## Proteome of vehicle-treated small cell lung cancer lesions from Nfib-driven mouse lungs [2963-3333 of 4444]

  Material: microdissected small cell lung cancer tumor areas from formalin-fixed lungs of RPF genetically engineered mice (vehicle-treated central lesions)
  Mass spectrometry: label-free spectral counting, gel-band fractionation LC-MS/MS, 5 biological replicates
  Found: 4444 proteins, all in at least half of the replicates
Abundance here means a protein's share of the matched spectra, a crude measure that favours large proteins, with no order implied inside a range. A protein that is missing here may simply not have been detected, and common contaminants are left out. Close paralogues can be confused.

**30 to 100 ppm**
  Abi1, Abl interactor 1 [Q8CBW3]
  Akap13, A-kinase anchor protein 13 [E9Q394]
  Ap1s1, AP-1 complex subunit sigma-1A [P61967]
  Apool, MICOS complex subunit Mic27 [Q78IK4]
  Arfgap1, ADP-ribosylation factor GTPase-activating protein 1 [Q9EPJ9]
  Arhgap17, Rho GTPase-activating protein 17 [Q3UIA2]
  Asf1b, Histone chaperone ASF1B [Q9DAP7]
  B2m, Beta-2-microglobulin [P01887]
  Bcl7a/Bcl7b/Bcl7c, B-cell CLL/lymphoma 7 protein family member A [Q9CXE2]
  Ca4, Carbonic anhydrase 4 [Q64444]
  Cadm2, Cell adhesion molecule 2 [Q8BLQ9]
  Carnmt1, Carnosine N-methyltransferase [Q80UY1]
  Cdh2, Cadherin-2 [P15116]
  Cdipt, CDP-diacylglycerol--inositol 3-phosphatidyltransferase [Q8VDP6]
  Cend1, Cell cycle exit and neuronal differentiation protein 1 [Q9JKC6]
  Chd1, Chromodomain-helicase-DNA-binding protein 1 [P40201]
  Chmp3, Charged multivesicular body protein 3 [Q9CQ10]
  Ciao1, Probable cytosolic iron-sulfur protein assembly protein CIAO1 [Q99KN2]
  Cks1b, Cyclin-dependent kinases regulatory subunit 1 [P61025]
  Cks2, Cyclin-dependent kinases regulatory subunit 2 [P56390]
  Clns1a, Methylosome subunit pICln [Q61189]
  Clpx, ATP-dependent clpX-like chaperone, mitochondrial [Q9JHS4]
  Cnot11, CCR4-NOT transcription complex subunit 11 [Q9CWN7]
  Cnot6l/Cnot6, CCR4-NOT transcription complex subunit 6-like [Q8VEG6]
  Cobll1, Cordon-bleu protein-like 1 [Q3UMF0]
  Cox7a2, Cytochrome c oxidase subunit 7A2, mitochondrial [P48771]
  Crat, Carnitine O-acetyltransferase [P47934]
  Ctnna2, Catenin alpha-2 [Q61301]
  Ctps2, CTP synthase 2 [P70303]
  Cyria, CYFIP-related Rac1 interactor A [Q8BHZ0]
  Dip2b/Dip2a, Disco-interacting protein 2 homolog B [Q3UH60]
  Efl1, Elongation factor-like GTPase 1 [Q8C0D5]
  Ehd3, EH domain-containing protein 3 [Q9QXY6]
  Eif4e2, Eukaryotic translation initiation factor 4E type 2 [Q8BMB3]
  Emc3, ER membrane protein complex subunit 3 [Q99KI3]
  Exosc4, Exosome complex component RRP41 [Q921I9]
  Exosc9, Exosome complex component RRP45 [Q9JHI7]
  F10, Coagulation factor X [O88947]
  Fam114a2, Protein FAM114A2 [Q8VE88]
  Fam120c, Constitutive coactivator of PPAR-gamma-like protein 2 [Q8C3F2]
  Foxa1/Foxa3, Hepatocyte nuclear factor 3-alpha [P35582]
  Galns, N-acetylgalactosamine-6-sulfatase [Q571E4]
  Gar1, H/ACA ribonucleoprotein complex subunit 1 [Q9CY66]
  Gbp3, Guanylate-binding protein 3 [Q61107]
  Gclc, Glutamate--cysteine ligase catalytic subunit [P97494]
  Gemin5, Gem-associated protein 5 [Q8BX17]
  Ggt7, Glutathione hydrolase 7 [Q99JP7]
  Gins3, DNA replication complex GINS protein PSF3 [Q9CY94]
  Glipr2, Golgi-associated plant pathogenesis-related protein 1 [Q9CYL5]
  Gmppa, Mannose-1-phosphate guanylyltransferase regulatory subunit alpha [Q922H4]
  Gng2, Guanine nucleotide-binding protein G(I)/G(S)/G(O) subunit gamma-2 [P63213]
  Golga3, Golgin subfamily A member 3 [P55937]
  Gstk1, Glutathione S-transferase kappa 1 [Q9DCM2]
  Gtf3c1, General transcription factor 3C polypeptide 1 [Q8K284]
  H2bc18, Histone H2B type 2-B [Q64525]
  Habp2, Factor VII-activating protease [Q8K0D2]
  Hddc2, 5'-deoxynucleotidase HDDC2 [Q3SXD3]
  Heatr6, HEAT repeat-containing protein 6 [Q6P1G0]
  Hoxb4/Hoxc4, Homeobox protein Hox-B4 [P10284]
  Hspb6, Heat shock protein beta-6 [Q5EBG6]
  Htra2/Htra4, Serine protease HTRA2, mitochondrial [Q9JIY5]
  Ina, Alpha-internexin [P46660]
  IntS13, Integrator complex subunit 13 [Q8QZV7]
  Klf13, Krueppel-like factor 13 [Q9JJZ6]
  Lama4, Laminin subunit alpha-4 [P97927]
  Larp4, La-related protein 4 [Q8BWW4]
  Lemd3, Inner nuclear membrane protein Man1 [Q9WU40]
  Lnpep, Leucyl-cystinyl aminopeptidase [Q8C129]
  Lpl, Lipoprotein lipase [P11152]
  Lsm3, U6 snRNA-associated Sm-like protein LSm3 [P62311]
  Lxn, Latexin [P70202]
  Lzic, Protein LZIC [Q8K3C3]
  Macrod1, ADP-ribose glycohydrolase MACROD1 [Q922B1]
  Maoa, Amine oxidase [flavin-containing] A [Q64133]
  Maob, Amine oxidase [flavin-containing] B [Q8BW75]
  Map1lc3a, Microtubule-associated protein 1 light chain 3 alpha [Q91VR7]
  Map2k3, Dual specificity mitogen-activated protein kinase kinase 3 [O09110]
  Map7, Ensconsin [O88735]
  Mbnl1/Mbnl3, Muscleblind-like protein 1 [Q9JKP5]
  Mccc2, Methylcrotonoyl-CoA carboxylase beta chain, mitochondrial [Q3ULD5]
  Men1, Menin [O88559]
  Mettl26, Methyltransferase-like 26 [Q9DCS2]
  Mfap5, Microfibrillar-associated protein 5 [Q9QZJ6]
  Mgp, Matrix Gla protein [P19788]
  Mindy1, Ubiquitin carboxyl-terminal hydrolase MINDY-1 [Q76LS9]
  Mrpl11, Large ribosomal subunit protein uL11m [Q9CQF0]
  Mrpl14, Large ribosomal subunit protein uL14m [Q9D1I6]
  Mrps2, Small ribosomal subunit protein uS2m [Q924T2]
  Msh3, DNA mismatch repair protein Msh3 [P13705]
  Msi1, RNA-binding protein Musashi homolog 1 [Q61474]
  Mxra7, Matrix-remodeling-associated protein 7 [Q9CZH7]
  Ncald, Neurocalcin-delta [Q91X97]
  Nck1, SH2/SH3 adapter protein Nck1 [Q99M51]
  Ndrg3, Protein NDRG3 [Q9QYF9]
  Ndufa3, NADH dehydrogenase [ubiquinone] 1 alpha subcomplex subunit 3 [Q9CQ91]
  Ndufb11, NADH dehydrogenase [ubiquinone] 1 beta subcomplex subunit 11, mitochondrial [O09111]
  Ndufb8, NADH dehydrogenase [ubiquinone] 1 beta subcomplex subunit 8, mitochondrial [Q9D6J5]
  Nfya, Nuclear transcription factor Y subunit alpha [P23708]
  Npl, N-acetylneuraminate lyase [Q9DCJ9]
  Nr2f2/Nr2f1, COUP transcription factor 2 [P43135]
  Nsmce3, Non-structural maintenance of chromosomes element 3 homolog [Q9CPR8]
  Nxt1, NTF2-related export protein 1 [Q9QZV9]
  Orc3, Origin recognition complex subunit 3 [Q9JK30]
  P01670, Ig kappa chain V-III region PC 6684
  Pacsin3, Protein kinase C and casein kinase II substrate protein 3 [Q99JB8]
  Pals2/Cgas, Protein PALS2 [Q9JLB0]
  Pdcl3, Phosducin-like protein 3 [Q8BVF2]
  Pdk3, [Pyruvate dehydrogenase (acetyl-transferring)] kinase isozyme 3, mitochondrial [Q922H2]
  Pecam1, Platelet endothelial cell adhesion molecule [Q08481]
  Pelo, Protein pelota homolog [Q80X73]
  Phldb1, Pleckstrin homology-like domain family B member 1 [Q6PDH0]
  Pigs, GPI-anchor transamidase component PIGS [Q6PD26]
  Plbd2, Putative phospholipase B-like 2 [Q3TCN2]
  Pld4, 5'-3' exonuclease PLD4 [Q8BG07]
  Plpbp, Pyridoxal phosphate homeostasis protein [Q9Z2Y8]
  Pnisr, Arginine/serine-rich protein PNISR [A2AJT4]
  Poldip2, Polymerase delta-interacting protein 2 [Q91VA6]
  Polr1g, DNA-directed RNA polymerase I subunit RPA34 [Q76KJ5]
  Polr2d, DNA-directed RNA polymerase II subunit RPB4 [Q9D7M8]
  Polr2h, DNA-directed RNA polymerases I, II, and III subunit RPABC3 [Q923G2]
  Ppfibp1, Liprin-beta-1 [Q8C8U0]
  Ppm1f, Protein phosphatase 1F [Q8CGA0]
  Ppt2, Lysosomal thioesterase PPT2 [O35448]
  Prpf18, Pre-mRNA-splicing factor 18 [Q8BM39]
  Psmb10, Proteasome subunit beta type-10 [O35955]
  Psmg3, Proteasome assembly chaperone 3 [Q9CZH3]
  Ptgs1, Prostaglandin G/H synthase 1 [P22437]
  Ptp4a2, Protein tyrosine phosphatase type IVA 2 [O70274]
  Ptprc, Receptor-type tyrosine-protein phosphatase C [P06800]
  Pycard, Apoptosis-associated speck-like protein containing a CARD [Q9EPB4]
  Q6PIU9, Uncharacterized protein FLJ45252 homolog
  Q91V76, Ester hydrolase C11orf54 homolog
  Rab22a, Ras-related protein Rab-22A [P35285]
  Rab27a, Ras-related protein Rab-27A [Q9ERI2]
  Rab3b, Ras-related protein Rab-3B [Q9CZT8]
  Rab4b, Ras-related protein Rab-4B [Q91ZR1]
  Rab8b, Ras-related protein Rab-8B [P61028]
  Rad51, DNA repair protein RAD51 homolog 1 [Q08297]
  Relch, RAB11-binding protein RELCH [Q148V7]
  Reps1/Reps2, RalBP1-associated Eps domain-containing protein 1 [O54916]
  Ripk1, Receptor-interacting serine/threonine-protein kinase 1 [Q60855]
  Rtf2, Replication termination factor 2 [Q99K95]
  Rtn1, Reticulon-1 [Q8K0T0]
  S100a8, Protein S100-A8 [P27005]
  Scrn3, Secernin-3 [Q3TMH2]
  Selenof, Selenoprotein F [Q9ERR7]
  Serpinf1, Pigment epithelium-derived factor [P97298]
  Sin3b, Paired amphipathic helix protein Sin3b [Q62141]
  Slbp, Histone RNA hairpin-binding protein [P97440]
  Slc2a1, Solute carrier family 2, facilitated glucose transporter member 1 [P17809]
  Smg1, Serine/threonine-protein kinase SMG1 [Q8BKX6]
  Snx9, Sorting nexin-9 [Q91VH2]
  Spc24, Kinetochore protein Spc24 [Q9D083]
  Spc25, Kinetochore protein Spc25 [Q3UA16]
  Spcs2, Signal peptidase complex subunit 2 [Q9CYN2]
  Stx6, Syntaxin-6 [Q9JKK1]
  Synrg, Synergin gamma [Q5SV85]
  Taf9/Taf9b, Transcription initiation factor TFIID subunit 9 [Q8VI33]
  Tbl1x, F-box-like/WD repeat-containing protein TBL1X [Q9QXE7]
  Tceal3/Tceal5, Transcription elongation factor A protein-like 3 [Q8R0A5]
  Tes, Testin [P47226]
  Timm23, Mitochondrial import inner membrane translocase subunit Tim23 [Q9WTQ8]
  Tnpo2, Transportin-2 [Q99LG2]
  Topbp1, DNA topoisomerase 2-binding protein 1 [Q6ZQF0]
  Trappc12, Trafficking protein particle complex subunit 12 [Q8K2L8]
  Trmt2a, tRNA (uracil-5-)-methyltransferase homolog A [Q8BNV1]
  Tspan8, Tetraspanin-8 [Q8R3G9]
  Ttc9b, Tetratricopeptide repeat protein 9B [Q9D6E4]
  Ube2e2, Ubiquitin-conjugating enzyme E2 E2 [Q91W82]
  Ube4a, Ubiquitin conjugation factor E4 A [E9Q735]
  Ubr7, Putative E3 ubiquitin-protein ligase UBR7 [Q8BU04]
  Ubxn4, UBX domain-containing protein 4 [Q8VCH8]
  Ufm1, Ubiquitin-fold modifier 1 [P61961]
  Vamp4, Vesicle-associated membrane protein 4 [O70480]
  Vps36, Vacuolar protein-sorting-associated protein 36 [Q91XD6]
  Yipf5, Protein YIPF5 [Q9EQQ2]
  Zc3h13, Zinc finger CCCH domain-containing protein 13 [E9Q784]
  Znf706, Zinc finger protein 706 [Q9D115]

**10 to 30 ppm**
  Aaas, Aladin [P58742]
  Abhd6, Monoacylglycerol lipase ABHD6 [Q8R2Y0]
  Agt, Angiotensinogen [P11859]
  Ak4, Adenylate kinase 4, mitochondrial [Q9WUR9]
  Akap10, A-kinase anchor protein 10, mitochondrial [O88845]
  Akr1e2, 1,5-anhydro-D-fructose reductase [Q9DCT1]
  Ap2s1, AP-2 complex subunit sigma [P62743]
  Appl2, DCC-interacting protein 13-beta [Q8K3G9]
  Arhgap32, Rho GTPase-activating protein 32 [Q811P8]
  Armc8, Armadillo repeat-containing protein 8 [Q9DBR3]
  Arpc5l, Actin-related protein 2/3 complex subunit 5-like protein [Q9D898]
  Arsb, Arylsulfatase B [P50429]
  Atp11a, Phospholipid-transporting ATPase IH [P98197]
  Auh, Methylglutaconyl-CoA hydratase, mitochondrial [Q9JLZ3]
  Bccip, BRCA2 and CDKN1A-interacting protein [Q9CWI3]
  Bcor, BCL-6 corepressor [Q8CGN4]
  Bin2, Bridging integrator 2 [D3Z6Q9]
  Braf/Raf1, Serine/threonine-protein kinase B-raf [P28028]
  C5, Complement C5 [P06684]
  Camk2g, Calcium/calmodulin-dependent protein kinase type II subunit gamma [Q923T9]
  Ccdc22, Coiled-coil domain-containing protein 22 [Q9JIG7]
  Ccp110, Centriolar coiled-coil protein of 110 kDa [Q7TSH4]
  Cd34, Hematopoietic progenitor cell antigen CD34 [Q64314]
  Cdk5rap3/Prdm1, CDK5 regulatory subunit-associated protein 3 [Q99LM2]
  Cgn, Cingulin [P59242]
  Chaf1a, Chromatin assembly factor 1 subunit A [Q9QWF0]
  Chd8, Chromodomain-helicase-DNA-binding protein 8 [Q09XV5]
  Chmp2b, Charged multivesicular body protein 2b [Q8BJF9]
  Chp1, Calcineurin B homologous protein 1 [P61022]
  Clic3, Chloride intracellular channel protein 3 [Q9D7P7]
  Cox7a1, Cytochrome c oxidase subunit 7A1, mitochondrial [P56392]
  Cryz, Quinone oxidoreductase [P47199]
  Ctu2, Cytoplasmic tRNA 2-thiolation protein 2 [Q3U308]
  Dctn3, Dynactin subunit 3 [Q9Z0Y1]
  Dcun1d1, DCN1-like protein 1 [Q9QZ73]
  Dcxr, L-xylulose reductase [Q91X52]
  Dhrs13, Dehydrogenase/reductase SDR family member 13 [Q5SS80]
  Dnajc17, DnaJ homolog subfamily C member 17 [Q91WT4]
  Dr1, Protein Dr1 [Q91WV0]
  Dtd1, D-aminoacyl-tRNA deacylase 1 [Q9DD18]
  Dynlt1, Dynein light chain Tctex-type 1 [P51807]
  Dyrk1a/Dyrk1b, Dual specificity tyrosine-phosphorylation-regulated kinase 1A [Q61214]
  Ech1, Delta(3,5)-Delta(2,4)-dienoyl-CoA isomerase, mitochondrial [O35459]
  Exosc5, Exosome complex component RRP46 [Q9CRA8]
  Fdxr, NADPH:adrenodoxin oxidoreductase, mitochondrial [Q61578]
  Fnbp1l, Formin-binding protein 1-like [Q8K012]
  Fnbp4, Formin-binding protein 4 [Q6ZQ03]
  Galc, Galactocerebrosidase [P54818]
  Gatd1, Glutamine amidotransferase-like class 1 domain-containing protein 1 [Q8BFQ8]
  Gdap1, Ganglioside-induced differentiation-associated protein 1 [O88741]
  Golga4, Golgin subfamily A member 4 [Q91VW5]
  Hcls1, Hematopoietic lineage cell-specific protein [P49710]
  Hectd1, E3 ubiquitin-protein ligase HECTD1 [Q69ZR2]
  Helb, DNA helicase B [Q6NVF4]
  Hsdl2, Hydroxysteroid dehydrogenase-like protein 2 [Q2TPA8]
  Hypk, Huntingtin-interacting protein K [Q9CR41]
  Ifrd1, Interferon-related developmental regulator 1 [P19182]
  Ift22, Intraflagellar transport protein 22 homolog [Q9DAI2]
  Igfbp5, Insulin-like growth factor-binding protein 5 [Q07079]
  Iqsec1/Iqsec2/Iqsec3, IQ motif and SEC7 domain-containing protein 1 [Q8R0S2]
  Itch/Wwp1, E3 ubiquitin-protein ligase Itchy [Q8C863]
  Itgav, Integrin alpha-V [P43406]
  Itgb3, Integrin beta-3 [O54890]
  Kif21a, Kinesin-like protein KIF21A [Q9QXL2]
  Kif3b/Kif3c/Kif17, Kinesin-like protein KIF3B [Q61771]
  Kif5a, Kinesin heavy chain isoform 5A [P33175]
  Kntc1, Kinetochore-associated protein 1 [Q8C3Y4]
  Kras, GTPase KRas [P32883]
  Krr1, KRR1 small subunit processome component homolog [Q8BGA5]
  Lars2, Probable leucine--tRNA ligase, mitochondrial [Q8VDC0]
  Lsm12, Protein LSM12 [Q9D0R8]
  Mad2l1, Mitotic spindle assembly checkpoint protein MAD2A [Q9Z1B5]
  Mal2, Protein MAL2 [Q8BI08]
  Med18, Mediator of RNA polymerase II transcription subunit 18 [Q9CZ82]
  Med25, Mediator of RNA polymerase II transcription subunit 25 [Q8VCB2]
  Mgst1, Microsomal glutathione S-transferase 1 [Q91VS7]
  Micos13, MICOS complex subunit MIC13 [Q8R404]
  Mon2, Protein MON2 homolog [Q80TL7]
  Mrpl24, Large ribosomal subunit protein uL24m [Q9CQ06]
  Mrpl40, Large ribosomal subunit protein mL40 [Q9Z2Q5]
  Mrpl53, Large ribosomal subunit protein mL53 [Q9D1H8]
  Mrps6, Small ribosomal subunit protein bS6m [P58064]
  Mybpc3, Myosin-binding protein C, cardiac-type [O70468]
  Myo1e, Unconventional myosin-Ie [E9Q634]
  Myoz2, Myozenin-2 [Q9JJW5]
  Myt1/Myt1l, Myelin transcription factor 1 [Q8CFC2]
  Ncaph2, Condensin-2 complex subunit H2 [Q8BSP2]
  Ncor1, Nuclear receptor corepressor 1 [Q60974]
  Ncstn, Nicastrin [P57716]
  Nip7, 60S ribosome subunit biogenesis protein NIP7 homolog [Q9CXK8]
  Nit1, Deaminated glutathione amidase [Q8VDK1]
  Noc2l, Nucleolar complex protein 2 homolog [Q9WV70]
  Nop10, H/ACA ribonucleoprotein complex subunit 3 [Q9CQS2]
  Nrbp1, Nuclear receptor-binding protein [Q99J45]
  Nrf1, Nuclear respiratory factor 1 [Q9WU00]
  Nubp2, Cytosolic Fe-S cluster assembly factor NUBP2 [Q9R061]
  Nudt14, Uridine diphosphate glucose pyrophosphatase NUDT14 [Q9D142]
  Nudt2, Bis(5'-nucleosyl)-tetraphosphatase [asymmetrical] [P56380]
  Nup37, Nucleoporin Nup37 [Q9CWU9]
  Nup88, Nuclear pore complex protein Nup88 [Q8CEC0]
  Oard1, ADP-ribose glycohydrolase OARD1 [Q8R5F3]
  Obsl1, Obscurin-like protein 1 [D3YYU8]
  Os9, Protein OS-9 [Q8K2C7]
  Osbpl11, Oxysterol-binding protein-related protein 11 [Q8CI95]
  P01638, Ig kappa chain V-V region L6
  P01645, Ig kappa chain V-V region HP 93G7
  P06330, Ig heavy chain V region AC38 205.12
  Parvg, Gamma-parvin [Q9ERD8]
  Pcif1, mRNA (2'-O-methyladenosine-N(6)-)-methyltransferase [P59114]
  Pde12, 2',5'-phosphodiesterase 12 [Q3TIU4]
  Pdia5, Protein disulfide-isomerase A5 [Q921X9]
  Pdpr, Pyruvate dehydrogenase phosphatase regulatory subunit, mitochondrial [Q7TSQ8]
  Pgm2l1, Glucose 1,6-bisphosphate synthase [Q8CAA7]
  Pir, Pirin [Q9D711]
  Plcb3, 1-phosphatidylinositol 4,5-bisphosphate phosphodiesterase beta-3 [P51432]
  Pmm2, Phosphomannomutase 2 [Q9Z2M7]
  Pnkp, Bifunctional polynucleotide phosphatase/kinase [Q9JLV6]
  Pno1, RNA-binding protein PNO1 [Q9CPS7]
  Pole, DNA polymerase epsilon catalytic subunit A [Q9WVF7]
  Polr2c, DNA-directed RNA polymerase II subunit RPB3 [P97760]
  Ppil2, RING-type E3 ubiquitin-protein ligase PPIL2 [Q9D787]
  Ppp1r13l, RelA-associated inhibitor [Q5I1X5]
  Ppp2r1b, Serine/threonine-protein phosphatase 2A 65 kDa regulatory subunit A beta isoform [Q7TNP2]
  Preb, Guanine nucleotide-exchange factor SEC12 [Q9WUQ2]
  Prkag1/Prkag2, 5'-AMP-activated protein kinase subunit gamma-1 [O54950]
  Prkca, Protein kinase C alpha type [P20444]
  Psph, Phosphoserine phosphatase [Q99LS3]
  Pwp1, Periodic tryptophan protein 1 homolog [Q99LL5]
  Q9D7E4, UPF0449 protein C19orf25 homolog
  Qtrt1, Queuine tRNA-ribosyltransferase catalytic subunit 1 [Q9JMA2]
  Qtrt2, Queuine tRNA-ribosyltransferase accessory subunit 2 [B8ZXI1]
  Rabep1, Rab GTPase-binding effector protein 1 [O35551]
  Rabep2, Rab GTPase-binding effector protein 2 [Q91WG2]
  Rbbp6, E3 ubiquitin-protein ligase RBBP6 [P97868]
  Rbm24, RNA-binding protein 24 [D3Z4I3]
  Rcl1, RNA 3'-terminal phosphate cyclase-like protein [Q9JJT0]
  Rexo4, RNA exonuclease 4 [Q6PAQ4]
  Rfx1/Rfx2, MHC class II regulatory factor RFX1 [P48377]
  Rigi, Antiviral innate immune response receptor RIG-I [Q6Q899]
  Rnaset2b/Rnaset2a, Ribonuclease T2-B [C0HKG6]
  Rpl39, Large ribosomal subunit protein eL39 [P62892]
  Rpl7l1, Large ribosomal subunit protein uL30-like 1 [Q9D8M4]
  Rrp1b, Ribosomal RNA processing protein 1 homolog B [Q91YK2]
  Rsrc2, Arginine/serine-rich coiled-coil protein 2 [A2RTL5]
  Rufy1, RUN and FYVE domain-containing protein 1 [Q8BIJ7]
  Rwdd4, RWD domain-containing protein 4 [Q9CPR1]
  Scyl2, SCY1-like protein 2 [Q8CFE4]
  Sec11a, Signal peptidase complex catalytic subunit SEC11A [Q9R0P6]
  Septin6, Septin-6 [Q9R1T4]
  Serpina3m, Serine protease inhibitor A3M [Q03734]
  Sftpc, Surfactant protein C [P21841]
  Slc16a3, Monocarboxylate transporter 4 [P57787]
  Slc25a22/Slc25a18, Mitochondrial glutamate carrier 1 [Q9D6M3]
  Slc25a24, Mitochondrial adenyl nucleotide antiporter SLC25A24 [Q8BMD8]
  Slc27a4, Long-chain fatty acid transport protein 4 [Q91VE0]
  Slc39a7, Zinc transporter SLC39A7 [Q31125]
  Smap1, Stromal membrane-associated protein 1 [Q91VZ6]
  Snapin, SNARE-associated protein Snapin [Q9Z266]
  Snf8, Vacuolar-sorting protein SNF8 [Q9CZ28]
  Snx30, Sorting nexin-30 [Q8CE50]
  Spock2, Testican-2 [Q9ER58]
  Ss18, Protein SSXT [Q62280]
  Ssbp1, Single-stranded DNA-binding protein, mitochondrial [Q9CYR0]
  Stim2, Stromal interaction molecule 2 [P83093]
  Stn1, CST complex subunit STN1 [Q8K2X3]
  Stx5, Syntaxin-5 [Q8K1E0]
  Stxbp2, Syntaxin-binding protein 2 [Q64324]
  Synj1, Synaptojanin-1 [Q8CHC4]
  Tax1bp3, Tax1-binding protein 3 [Q9DBG9]
  Tbc1d10b, TBC1 domain family member 10B [Q8BHL3]
  Tbcel, Tubulin-specific chaperone cofactor E-like protein [Q8C5W3]
  Tdrd3, Tudor domain-containing protein 3 [Q91W18]
  Tead1/Tead3, Transcriptional enhancer factor TEF-1 [P30051]
  Thada, tRNA (32-2'-O)-methyltransferase regulator THADA [A8C756]
  Tlk2/Tlk1, Serine/threonine-protein kinase tousled-like 2 [O55047]
  Tmco1, Calcium load-activated calcium channel [Q921L3]
  Tmem256, Transmembrane protein 256 [Q5F285]
  Tom1l2, TOM1-like protein 2 [Q5SRX1]
  Uap1, UDP-N-acetylhexosamine pyrophosphorylase [Q91YN5]
  Ube2h, Ubiquitin-conjugating enzyme E2 H [P62257]
  Ubfd1, Ubiquitin domain-containing protein UBFD1 [Q78JW9]
  Ubl7, Ubiquitin-like protein 7 [Q91W67]
  Uqcc2, Ubiquinol-cytochrome c reductase complex assembly factor 2 [Q9CQY6]
  Vps18, Vacuolar protein sorting-associated protein 18 homolog [Q8R307]
  Vti1b, Vesicle transport through interaction with t-SNAREs homolog 1B [O88384]
  Wdr12, Ribosome biogenesis protein WDR12 [Q9JJA4]
  Wdr48, WD repeat-containing protein 48 [Q8BH57]
  Yipf4, Protein YIPF4 [Q8C407]
  Zeb1, Zinc finger E-box-binding homeobox 1 [Q64318]
  Zgpat, Zinc finger CCCH-type with G patch domain-containing protein [Q8VDM1]
  Zmat2, Zinc finger matrin-type protein 2 [Q9CPW7]
  Znf830, Zinc finger protein 830 [Q8R1N0]
  Znrd2, Protein ZNRD2 [P56873]